Title: Dbn1, Drebrin, Mus musculus (entries 1 to 188 of 376)

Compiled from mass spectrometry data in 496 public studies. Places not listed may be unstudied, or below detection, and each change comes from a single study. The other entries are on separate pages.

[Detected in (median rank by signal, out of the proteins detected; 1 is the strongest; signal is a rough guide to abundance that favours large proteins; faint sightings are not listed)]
- cortical neurons (Mus musculus with West Nile virus) | rank 85 of 4800 (1 study)
- cortical neurons | rank 96 of 4900 (9 studies, middle half 88 to 160)
- embryo head | rank 150 of 7400 (1 study)
- embryonic cerebral cortex | rank 190 of 6200 (2 studies, 98 to 280)
- neocortex | rank 180 of 5100 (1 study)
- cortico-hippocampal neurons | rank 180 of 3800 (1 study)
- pericytes | rank 220 of 5000 (1 study)
- primary neurons | rank 230 of 5000 (2 studies, 120 to 350)
- cerebral cortex | rank 240 of 4400 (16 studies, middle half 160 to 340)
- prefrontal cortex | rank 270 of 5600 (4 studies, 190 to 390)
- mesangial cells | rank 220 of 3500 (1 study)
- cortical astrocytes | rank 240 of 3900 (2 studies, 160 to 320)
- hippocampal neurons | rank 330 of 7300 (2 studies, 250 to 420)
- NSC-34 cells | rank 310 of 6300 (1 study)
- tail tendon | rank 200 of 2300 (1 study)
- hippocampus | rank 280 of 4100 (48 studies, middle half 200 to 360)
- mixed forebrain culture | rank 260 of 3300 (1 study)
- spinal cord stem cell cultures | rank 320 of 4900 (1 study)
- hippocampal CA pyramidal cell layer | rank 300 of 3800 (1 study)
- medial prefrontal cortex | rank 250 of 2400 (1 study)
- hippocampal slice culture | rank 230 of 1800 (1 study)
- brain | rank 370 of 4400 (47 studies, middle half 240 to 550)
- primary myoblasts | rank 390 of 5000 (2 studies, 360 to 420)
- cortical cultures | rank 300 of 2700 (2 studies, 90 to 510)
- neuroblastoma tumor | rank 530 of 8200 (2 studies, 510 to 550)
- lung adenocarcinoma cells | rank 440 of 5500 (1 study)
- mIMCD-3 cells | rank 420 of 5100 (2 studies, 330 to 510)
- posterior presomitic mesoderm | rank 520 of 7400 (1 study)
- dentate gyrus granule cell layer | rank 380 of 3700 (1 study)
- head | rank 480 of 5800 (1 study)
- cortex | rank 340 of 2500 (5 studies, 260 to 2900)
- striatum | rank 460 of 4700 (11 studies, middle half 360 to 630)
- motor cortex | rank 310 of 2100 (1 study)
- cortical GFP-negative cells | rank 430 of 3900 (2 studies, 190 to 680)
- cortical cultures (Mus musculus with Human alphaherpesvirus 1) | rank 450 of 4100 (1 study)
- frontal cortex | rank 460 of 4200 (3 studies, 340 to 520)
- anterior presomitic mesoderm | rank 620 of 7500 (1 study)
- thalamus | rank 530 of 5200 (2 studies, 520 to 530)
- retinal progenitor cells | rank 530 of 4700 (1 study)
- brainstem | rank 550 of 5000 (2 studies, 360 to 730)
- somites | rank 670 of 7500 (1 study)
- cardiac outflow tract | rank 620 of 6200 (1 study)
- lens | rank 440 of 3100 (2 studies, 420 to 460)
- neural progenitor cells | rank 390 of 2400 (3 studies, 180 to 730)
- suprachiasmatic nucleus | rank 310 of 1500 (1 study)
- MutuDC cells | rank 660 of 6400 (1 study)
- sciatic nerve | rank 620 of 5500 (6 studies, 480 to 1000)
- olfactory bulb | rank 510 of 3600 (3 studies, 260 to 1600)
- orthotopic ovarian tumor | rank 260 of 930 (1 study)
- lung fibroblasts | rank 730 of 7100 (1 study)
- skin fibroblasts | rank 640 of 5400 (1 study)
- hypothalamus | rank 560 of 3900 (9 studies, middle half 500 to 740)
- CLU177 cells | rank 570 of 4100 (1 study)
- cultured hippocampal neurons | rank 600 of 4400 (1 study)
- Neuro-2a cells | rank 650 of 5200 (4 studies, 290 to 950)
- dentate gyrus | rank 560 of 3800 (2 studies, 430 to 690)
- cardiac endothelial cells | rank 420 of 2100 (1 study)
- kidney medullary cells | rank 600 of 4200 (1 study)
- fibroblasts | rank 740 of 6400 (2 studies, 550 to 940)
- ventral tegmental area | rank 540 of 3200 (1 study)
- dorsal root ganglion | rank 840 of 7900 (3 studies, 790 to 1500)
- calvarial osteoblasts | rank 680 of 4800 (1 study)
- spinal cord | rank 560 of 3300 (6 studies, 340 to 1100)
- pancreatic epithelial cells | rank 740 of 5400 (1 study)
- MEF cells | rank 720 of 5100 (1 study)
- intestinal smooth muscle | rank 310 of 960 (1 study)
- caudate putamen | rank 400 of 1500 (1 study)
- embryo | rank 780 of 5700 (1 study)
- corpus callosum | rank 750 of 5100 (2 studies, 410 to 1100)
- nucleus accumbens | rank 440 of 1700 (4 studies, 250 to 900)
- KP-1 cells | rank 660 of 3600 (1 study)
- cerebellum | rank 660 of 3500 (12 studies, middle half 390 to 800)
- inhibitory forebrain neurons | rank 690 of 3800 (1 study)
- glomeruli | rank 1100 of 9700 (1 study)
- gastric epithelial cells | rank 770 of 4400 (1 study)
- midbrain | rank 860 of 5100 (1 study)
- neural retina | rank 950 of 6200 (2 studies, 610 to 1300)
- tenocytes | rank 990 of 6200 (1 study)
- B16-F10 cells | rank 1100 of 7400 (1 study)
- forebrain | rank 900 of 4700 (2 studies, 200 to 1600)
- reprogrammed hepatocytes | rank 820 of 3800 (1 study)
- neural stem cells | rank 840 of 4000 (3 studies, 200 to 930)
- kidney glomerulus | rank 1300 of 8800 (1 study)
- NIH-3T3 cells | rank 960 of 4900 (7 studies, 780 to 1400)
- lymph node fibroblastic reticular cells | rank 740 of 2800 (1 study)
- small cell lung cancer cells | rank 1100 of 5700 (1 study)
- Purkinje cells | rank 740 of 2600 (1 study)
- embryonic fibroblasts | rank 1000 of 4800 (24 studies, middle half 620 to 1200)
- lens fiber cells | rank 700 of 2300 (1 study)
- podocytes | rank 1100 of 5500 (2 studies, 220 to 2000)
- medial forebrain bundle | rank 570 of 1500 (1 study)
- granulosa cells | rank 840 of 3200 (1 study)
- iKras PDAC cells | rank 1100 of 5100 (1 study)
- Pfa1 cells | rank 970 of 4100 (1 study)
- muscle stem cells | rank 1300 of 6900 (1 study)
- retina | rank 1000 of 4400 (13 studies, middle half 810 to 1400)
- astrocytes | rank 1400 of 6800 (2 studies, 610 to 2100)
- peripheral nerve | rank 910 of 2900 (1 study)
- lung tumor-derived cells | rank 710 of 1800 (1 study)
- ovary | rank 1400 of 6900 (2 studies, 720 to 2100)
- ventral mesencephalon | rank 660 of 1500 (1 study)
- bEnd.3 cells | rank 1300 of 5300 (2 studies, 830 to 1700)
- renal proximal tubule cells | rank 800 of 2000 (1 study)
- C2C12 myotubes | rank 1100 of 3700 (4 studies, 860 to 1400)
- kidney abscess (Mus musculus with Staphylococcus aureus) | rank 830 of 2100 (1 study)
- stomach | rank 1600 of 7700 (3 studies, 1200 to 2000)
- circle of Willis | rank 1200 of 4000 (1 study)
- aorta | rank 1300 of 4600 (2 studies, 1100 to 1500)
- back skin | rank 1200 of 3600 (1 study)
- skeletal muscle | rank 1600 of 6500 (3 studies, 920 to 4800)
- skin | rank 1400 of 5500 (2 studies, 940 to 2000)
- spinal cord neural stem cells | rank 1500 of 5400 (1 study)
- C2C12 cells | rank 1600 of 6100 (2 studies, 1100 to 2000)
- C2C12 myoblasts | rank 870 of 1700 (1 study)
- pulmonary artery smooth muscle cells | rank 1000 of 2200 (1 study)
- cochlea | rank 830 of 1500 (1 study)
- large intestine | rank 1900 of 7300 (1 study)
- diaphragm | rank 1700 of 6100 (1 study)
- superior mesenteric artery | rank 1100 of 2400 (1 study)
- cancer-associated fibroblasts | rank 1700 of 5500 (1 study)
- liver sinusoidal endothelial cells | rank 1900 of 6500 (1 study)
- MH22a cells | rank 1900 of 6300 (1 study)
- mammary tumor cells | rank 1300 of 2700 (1 study)
- abscess interface (Mus musculus with Staphylococcus aureus) | rank 1100 of 2200 (1 study)
- Hoxb8 progenitor cells | rank 1700 of 4800 (1 study)
- forebrain excitatory neurons | rank 1700 of 4700 (1 study)
- blood plasma | rank 1200 of 2400 (1 study)
- glomerulus | rank 1600 of 4200 (5 studies, 950 to 2000)
- subcutaneous white adipose tissue | rank 2000 of 6100 (3 studies, 1800 to 2000)
- quadriceps muscle | rank 1600 of 4000 (1 study)
- spermatogonia | rank 2000 of 5900 (2 studies, 1900 to 2200)
- kidney tubules | rank 2100 of 6100 (2 studies, 2000 to 2200)
- kidney cortex | rank 1100 of 1800 (1 study)
- gonadal adipose tissue | rank 2200 of 6400 (1 study)
- intestine | rank 2500 of 7800 (2 studies, 1000 to 3900)
- visceral adipose tissue | rank 2300 of 6300 (2 studies, 1800 to 2700)
- tendon | rank 1600 of 3000 (2 studies, 1400 to 1800)
- muscle satellite cells | rank 1500 of 2700 (1 study)
- lung tumor | rank 2100 of 5000 (2 studies, 800 to 3300)
- thoracic aorta | rank 2700 of 7900 (1 study)
- Pfa1 embryonic fibroblasts | rank 1300 of 1900 (1 study)
- forepaw | rank 1800 of 3500 (1 study)
- CGR8 cells | rank 2400 of 6000 (1 study)
- lung | rank 2500 of 6300 (14 studies, middle half 2000 to 3200)
- hippocampal graft (Homo sapiens with Mus musculus) | rank 2800 of 7600 (1 study)
- colon | rank 3000 of 8800 (3 studies, 2700 to 5800)
- B16 cells | rank 2400 of 5600 (1 study)
- fetal liver HSPCs | rank 2000 of 3800 (1 study)
- KPK cells | rank 2000 of 3700 (1 study)
- subcutaneous adipose tissue | rank 2600 of 6200 (2 studies, 2100 to 3100)
- testis | rank 3300 of 9600 (2 studies, 3100 to 3600)
- paw skin | rank 2800 of 6900 (2 studies, 2300 to 3400)
- soleus muscle | rank 2400 of 4500 (2 studies, 2100 to 2700)
- kidney | rank 2700 of 5900 (17 studies, middle half 2000 to 3100)
- epididymal white adipose tissue | rank 2700 of 5500 (4 studies, 2200 to 3200)
- tibialis anterior muscle | rank 2000 of 3000 (1 study)
- embryonic stem cells | rank 2500 of 5000 (13 studies, middle half 2300 to 2900)
- heart | rank 2500 of 4700 (8 studies, middle half 1800 to 2800)
- spleen | rank 3300 of 7800 (8 studies, middle half 2700 to 3800)
- cultured microglia | rank 3200 of 7000 (1 study)
- Y1 cells | rank 2200 of 3400 (1 study)
- gastruloids | rank 2700 of 5000 (1 study)
- heart left ventricle | rank 2400 of 4000 (2 studies, 1800 to 3000)
- hepatoma cells | rank 3600 of 8600 (1 study)
- brown adipose tissue | rank 3000 of 5600 (4 studies, 2700 to 3100)
- GT1-7 cells | rank 2400 of 3700 (1 study)
- left atrium | rank 3000 of 5500 (1 study)
- AML12 cells | rank 2600 of 4100 (1 study)
- jejunum | rank 3400 of 6700 (2 studies, 2400 to 4400)
- cecum | rank 2700 of 4200 (1 study)
- spinal cord macrophages | rank 3900 of 8400 (1 study)
- glomerular endothelial cells | rank 2700 of 4000 (1 study)
- E0771 cells | rank 3500 of 6000 (1 study)
- right atrium | rank 3300 of 5500 (1 study)
- liver | rank 3700 of 6500 (15 studies, middle half 3200 to 4800)
- gonadal white adipocytes | rank 4000 of 7600 (1 study)
- left ventricle | rank 3200 of 4900 (1 study)
- adipose tissue | rank 3700 of 6500 (1 study)
- pancreatic islets | rank 4200 of 8400 (3 studies, 3300 to 4300)
- bone marrow-derived macrophages | rank 4200 of 7800 (1 study)
- brain endothelial cells | rank 3600 of 5800 (2 studies, 2600 to 4700)
- small intestine | rank 3700 of 6000 (2 studies, 2700 to 4800)
- ML-1 cells | rank 4000 of 7000 (1 study)
- right ventricle | rank 3500 of 5100 (1 study)
- Hepa 1-6 cells | rank 4300 of 7800 (1 study)
- pancreatic cancer cells | rank 4300 of 7100 (1 study)
- mast cells | rank 4400 of 6600 (1 study)
- blood progenitor cells | rank 5100 of 8300 (1 study)